**LDBPK_354470, Uncharacterized protein, Leishmania donovani**

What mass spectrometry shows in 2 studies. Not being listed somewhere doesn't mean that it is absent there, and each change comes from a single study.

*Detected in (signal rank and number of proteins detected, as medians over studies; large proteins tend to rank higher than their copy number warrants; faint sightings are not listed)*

* cultured cells	#1800 of 5800 (2 studies, 1700 to 1800)

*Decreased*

* Leishmania donovani ornithine decarboxylase deletion (del-odc) promastigotes | 24 h putrescine starvation vs putrescine-supplemented 0 h | 1.5x (n=3)
* Leishmania donovani ornithine decarboxylase deletion (del-odc) promastigotes | 48 h putrescine starvation vs putrescine-supplemented 0 h | 1.9x (n=3)
* Leishmania donovani spermidine synthase deletion (del-spdsyn) promastigotes | 48 h spermidine starvation vs spermidine-supplemented 0 h | 1.7x (n=3)